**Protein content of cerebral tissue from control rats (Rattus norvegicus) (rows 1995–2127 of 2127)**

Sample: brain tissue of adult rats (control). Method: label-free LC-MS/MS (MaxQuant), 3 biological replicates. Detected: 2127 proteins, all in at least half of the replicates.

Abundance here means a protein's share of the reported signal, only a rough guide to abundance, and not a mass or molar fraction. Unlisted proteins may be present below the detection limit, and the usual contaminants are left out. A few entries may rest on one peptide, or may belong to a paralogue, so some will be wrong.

FMR1 autosomal homolog 1 (Fxr1): 5 ppm; ER membrane protein complex subunit 8 (Emc8): 5 ppm; Gamma-aminobutyric acid type B receptor subunit 2 (Gabbr2): 5 ppm; Cytoplasmic linker associated protein 1 (Clasp1): 4.9 ppm; RAC-alpha serine/threonine-protein kinase (Akt1): 4.9 ppm; Protein phosphatase 1F (Ppm1f): 4.9 ppm; FERM, ARHGEF and pleckstrin domain-containing protein 1 (Farp1): 4.9 ppm; Ral GTPase-activating protein subunit beta (Ralgapb): 4.9 ppm; Fus RNA binding protein (Fus): 4.8 ppm; Cytoskeleton-associated protein 4 (Ckap4): 4.8 ppm; Malic enzyme (Me2): 4.8 ppm; SH3 domain-containing kinase-binding protein 1 (Sh3kbp1): 4.7 ppm; Lysosome membrane protein 2 (Scarb2): 4.7 ppm; KH domain-containing, RNA-binding, signal transduction-associated protein 1 (Khdrbs1): 4.7 ppm; Inosine-5'-monophosphate dehydrogenase (Impdh2): 4.7 ppm; SWI/SNF related, matrix associated, actin dependent regulator of chromatin, subfamily c, member 2 (Smarcc2): 4.7 ppm; ER membrane protein complex subunit 1 (Emc1): 4.6 ppm; Transcription elongation factor A protein 1 (Tcea1): 4.6 ppm; Malectin (Mlec): 4.6 ppm; Tetratricopeptide repeat domain 9B (Ttc9b): 4.6 ppm; D3ZPT0: 4.6 ppm; Exopolyphosphatase PRUNE1 (Prune1): 4.5 ppm.
Tetratricopeptide repeat, ankyrin repeat and coiled-coil containing 2 (Tanc2): 4.5 ppm; Ataxin 2 (Atxn2): 4.5 ppm; Mitochondrial import inner membrane translocase subunit TIM44 (Timm44): 4.5 ppm; Pre-mRNA-processing factor 19 (Prpf19): 4.5 ppm; Glutamate receptor ionotropic, NMDA 1 (Grin1): 4.5 ppm; DDHD domain containing 2 (Ddhd2): 4.5 ppm; ATP-binding cassette sub-family F member 2 (Abcf2): 4.5 ppm; RNA-binding protein 12 (Rbm12): 4.5 ppm; E9PTY6: 4.5 ppm; Translocon-associated protein subunit delta (Ssr4): 4.4 ppm; WD repeat-containing protein 48 (Wdr48): 4.4 ppm; ER membrane protein complex subunit 2 (Emc2): 4.4 ppm; 1-acyl-sn-glycerol-3-phosphate acyltransferase (Agpat1): 4.3 ppm; Coatomer subunit gamma (Copg2): 4.3 ppm; phosphoinositide 5-phosphatase (Ocrl): 4.3 ppm; PTPRF interacting protein alpha 2 (Ppfia2): 4.3 ppm; BCAS3 microtubule associated cell migration factor (Bcas3): 4.3 ppm; Choline/ethanolamine kinase (Chkb): 4.3 ppm; Acid ceramidase (Asah1): 4.3 ppm; Family with sequence similarity 169, member A (Fam169a): 4.3 ppm; Apolipoprotein A-I (Apoa1): 4.3 ppm; RNA-binding protein 14 (Rbm14): 4.2 ppm.
UV excision repair protein RAD23 (Rad23a): 4.2 ppm; Sulfite oxidase, mitochondrial (Suox): 4.2 ppm; Short-chain specific acyl-CoA dehydrogenase, mitochondrial (Acads): 4.2 ppm; Target of myb1 homolog (Chicken) (Tom1): 4.2 ppm; Protein YIPF5 (Yipf5): 4.1 ppm; COMM domain containing 2 (Commd2): 4.1 ppm; mRNA cap guanine-N(7) methyltransferase (Rnmt): 4.1 ppm; Signal recognition particle subunit SRP68 (Srp68): 4.1 ppm; DLG associated protein 4 (Dlgap4): 4.1 ppm; Protein MON2 homolog (Mon2): 4.1 ppm; Pcyox1l protein (Pcyox1l): 4 ppm; Fatty acid CoA ligase Acsl3 (Acsl3): 4 ppm; Myotubularin related protein 7 (Mtmr7): 4 ppm; StAR-related lipid transfer domain containing 10 (Stard10): 4 ppm; ADP-ribosylation factor GTPase-activating protein 2 (Arfgap2): 3.9 ppm; Monoacylglycerol lipase ABHD6 (Abhd6): 3.9 ppm; Negative regulator of ubiquitin-like proteins 1 (Nub1): 3.9 ppm; Eif5b protein (Eif5b): 3.9 ppm; Cytoplasmic protein (Nck2): 3.9 ppm; Apoptosis inhibitor 5 (Api5): 3.8 ppm; PDZ domain-containing protein GIPC1 (Gipc1): 3.8 ppm; Copine-1 (Cpne1): 3.8 ppm.
RNA-binding protein EWS (Ewsr1): 3.8 ppm; BOS complex subunit NCLN (Ncln): 3.8 ppm; A0A0G2K290: 3.8 ppm; DM1 locus, WD repeat containing (Dmwd): 3.8 ppm; Calmodulin-regulated spectrin-associated protein 1 (Camsap1): 3.7 ppm; Mitochondrial nicotinamide adenine dinucleotide transporter SLC25A51 (Slc25a51): 3.7 ppm; Zinc finger protein 330 (Zfp330): 3.6 ppm; Phosphoglucomutase 2 (Pgm2): 3.6 ppm; Shisa family member 7 (Shisa7): 3.6 ppm; Copine-4 (Cpne4): 3.6 ppm; tRNA N6-adenosine threonylcarbamoyltransferase (Osgep): 3.6 ppm; Disco-interacting protein 2 homolog C (Dip2c): 3.5 ppm; Histidine-rich glycoprotein (Hrgl1): 3.5 ppm; Cyclin-G-associated kinase (Gak): 3.4 ppm; Seizure 6-like protein 2 (Sez6l2): 3.4 ppm; Protein argonaute-2 (Ago2): 3.4 ppm; C-Jun-amino-terminal kinase-interacting protein 3 (Mapk8ip3): 3.3 ppm; Alpha-galactosidase (Gla): 3.3 ppm; A0A096MK29: 3.3 ppm; Trafficking protein particle complex subunit 9 (Trappc9): 3.3 ppm; Integral membrane protein 2C (Itm2c): 3.2 ppm; EH domain binding protein 1 (Ehbp1): 3.2 ppm.
Importin 4 (Ipo4): 3.2 ppm; Ras and Rab interactor 1 (Rin1): 3.2 ppm; small monomeric GTPase (Rab8b): 3.2 ppm; Protein THEM6 (Them6): 3.2 ppm; 15-oxoprostaglandin 13-reductase (Ptgr3): 3.2 ppm; G3V631: 3.1 ppm; Phosphatidylinositol 3,4,5-trisphosphate 3-phosphatase and dual-specificity protein phosphatase PTEN (Pten): 3.1 ppm; Vacuolar protein sorting-associated protein 11 homolog (Vps11): 3 ppm; Oxysterol-binding protein (Osbp2): 3 ppm; A0A096MIZ1: 3 ppm; Trafficking protein particle complex subunit 12 (Trappc12): 3 ppm; Plexin-A4 (Plxna4): 3 ppm; CCR4-NOT transcription complex, subunit 1 (Cnot1): 3 ppm; Membrane associated guanylate kinase, WW and PDZ domain containing 1 (Magi1): 3 ppm; Exocyst complex component (Exoc6b): 2.9 ppm; Afamin (Afm): 2.9 ppm; VPS37B subunit of ESCRT-I (Vps37b): 2.9 ppm; Mitochondrial peptide methionine sulfoxide reductase (Msra): 2.8 ppm; Katnb1 protein (Katnb1): 2.8 ppm; E3 ubiquitin-protein ligase CBL (Cbl): 2.8 ppm; Serine/threonine-protein kinase TAO1 (Taok1): 2.7 ppm; threonine--tRNA ligase (Tars3): 2.7 ppm.
MOB kinase activator 2 (Mob2): 2.6 ppm; Centrosomal protein of 170 kDa (Cep170): 2.6 ppm; Translation initiation factor eIF2B subunit delta (Eif2b4): 2.6 ppm; Oligoribonuclease, mitochondrial (Rexo2): 2.6 ppm; Serine/threonine-protein phosphatase 2A 56 kDa regulatory subunit (Ppp2r5a): 2.6 ppm; Protein phosphatase 1 regulatory subunit (Ppp1r12c): 2.6 ppm; Bridge-like lipid transfer protein family member 3B (Bltp3b): 2.5 ppm; SKI3 subunit of superkiller complex (Skic3): 2.4 ppm; Spartin (Spart): 2.4 ppm; Atlastin GTPase 2 (Atl2): 2.4 ppm; Phosphofurin acidic cluster sorting protein 2 (Pacs2): 2.3 ppm; RGD1562502 protein (RGD1562502): 2.3 ppm; Alanyl-tRNA editing protein Aarsd1 (Aarsd1): 2.3 ppm; Transmembrane 9 superfamily member 2 (Tm9sf2): 2.3 ppm; Sodium/potassium/calcium exchanger 2 (Slc24a2): 2.3 ppm; Synaptotagmin-7 (Syt7): 2.2 ppm; Protein kinase, cAMP dependent regulatory, type I, beta (Prkar1b): 2.1 ppm; E3 ubiquitin-protein ligase KCMF1 (Kcmf1): 2.1 ppm; ubiquitinyl hydrolase 1 (Usp32): 1.8 ppm; Translocase of inner mitochondrial membrane 29 (Carm1): 1.7 ppm; LOC288526 protein (LOC288526): 1.6 ppm; Membrane-associated guanylate kinase, WW and PDZ domain-containing protein 2 (Magi2): 1.5 ppm.
Protein phosphatase 1, regulatory subunit 13B (Ppp1r13b): 0.99 ppm.